== Msra (Mitochondrial peptide methionine sulfoxide reductase) in Rattus norvegicus ==

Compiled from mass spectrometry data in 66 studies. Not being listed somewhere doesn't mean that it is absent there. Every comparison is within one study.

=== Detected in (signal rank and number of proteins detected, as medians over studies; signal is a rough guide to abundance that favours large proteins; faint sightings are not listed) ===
* kidney	rank 380 of 4000 (6 studies, 260 to 520)
* kidney tubules	rank 580 of 5900 (1 study)
* urine	rank 420 of 1900 (1 study)
* glomerulus	rank 960 of 6200 (1 study)
* liver	rank 800 of 3000 (14 studies, middle half 640 to 980)
* trigeminal ganglion	rank 1200 of 4800 (1 study)
* spinal cord	rank 1500 of 5500 (4 studies, 1100 to 2000)
* heart	rank 1400 of 4100 (10 studies, middle half 990 to 1600)
* right ventricle	rank 1200 of 3200 (2 studies, 700 to 1800)
* left ventricle	rank 1800 of 5400 (1 study)
* primary hepatocytes	rank 1200 of 2200 (1 study)
* submandibular gland	rank 1700 of 4700 (1 study)
* heart left ventricle	rank 1500 of 3300 (4 studies, 1200 to 1600)
* cerebellar white matter	rank 1900 of 4900 (1 study)
* medial prefrontal cortex	rank 1900 of 4500 (1 study)
* lateral septum	rank 1800 of 3800 (1 study)
* cortical neurons	rank 1800 of 3300 (2 studies, 1200 to 2400)
* cerebellum molecular layer	rank 2200 of 5100 (1 study)
* frontal cortex	rank 2400 of 5800 (2 studies, 1700 to 3100)
* lung	rank 2300 of 5100 (3 studies, 1700 to 2400)
* hippocampus	rank 2300 of 4600 (6 studies, 2200 to 3800)
* medial amygdala	rank 2300 of 4500 (1 study)
* right atrium	rank 2600 of 5700 (1 study)
* left atrium	rank 2700 of 5600 (1 study)
* brain	rank 2600 of 5500 (2 studies, 1800 to 3500)
* cerebral cortex	rank 2300 of 3900 (1 study)
* nucleus accumbens	rank 2800 of 5900 (2 studies, 2300 to 3300)
* thymus	rank 2300 of 3800 (1 study)
* NR8383 cells	rank 3200 of 6000 (1 study)
* INS-1E cells	rank 4300 of 10000 (1 study)
* INS-1 cells	rank 3100 of 5000 (1 study)
* neurointermediate lobe of pituitary	rank 3900 of 7400 (2 studies, 3500 to 4300)
* cultured neuronal cells	rank 3600 of 6300 (1 study)
* cardiomyocytes	rank 3200 of 4700 (2 studies, 2700 to 3700)
* testis	rank 3700 of 5600 (1 study)
* bone marrow mesenchymal stromal cells	rank 4900 of 7300 (1 study)

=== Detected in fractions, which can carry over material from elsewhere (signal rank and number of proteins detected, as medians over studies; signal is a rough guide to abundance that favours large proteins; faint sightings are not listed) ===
* juxtamedullary renal cortex, depleted of abundant proteins	rank 220 of 1500 (1 study)
* outer renal cortex, depleted of abundant proteins	rank 250 of 1500 (1 study)
* INS-1E cells, cytoplasm	rank 2000 of 6800 (1 study)

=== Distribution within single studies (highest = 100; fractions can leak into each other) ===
* right ventricle 100, left ventricle 95, right atrium 38, left atrium 34
* kidney 100, liver 28, skeletal muscle 9, heart 8, down to testis 2
* kidney 100, lung 5, testis 3, skeletal muscle 2
* fractions of INS-1E cells: cytoplasm 100, whole 31, membranes 11, nucleus 10

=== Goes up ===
* 7-day myotubes vs undifferentiated myoblasts, in membrane-enriched fraction of rat L6 myoblast cell line differentiated into myotubes: 1.4-fold (n=3)

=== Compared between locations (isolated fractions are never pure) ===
* brain vs liver, in Rattus norvegicus: 3.5-fold lower (n=3)
* cytoplasm vs total lysate, in Rattus norvegicus INS-1E cells: 2.3-fold higher (n=3)
* membrane fraction vs total lysate, in Rattus norvegicus INS-1E cells: 3.2-fold lower (n=3)
* nucleus vs total lysate, in Rattus norvegicus INS-1E cells: 3.1-fold lower (n=3)
* kidney vs lung, in Rattus norvegicus: 18-fold higher (n=8, technical repeats)
* kidney vs liver, in Rattus norvegicus: 2.1-fold higher (n=3)
* tubules vs glomeruli, after ex vivo perifusion, in Rattus norvegicus: 2.6-fold higher (n=3)
* left atrium vs left ventricle, in heart tissue of rats: 2.5-fold lower (n=3)
* liver vs brain, in Rattus norvegicus: 5.2-fold higher (n=8, technical repeats)
* lung vs kidney, in Rattus norvegicus: 20-fold lower (n=4)
* right atrium vs right ventricle, in heart tissue of rats: 2.3-fold lower (n=3)
* leg muscle vs kidney, in Rattus norvegicus: 37-fold lower (n=4)
* testis vs liver, both fresh frozen, in Rattus norvegicus: 8.5-fold lower (n=4)
* testis vs kidney, in Rattus norvegicus: 35-fold lower (n=4)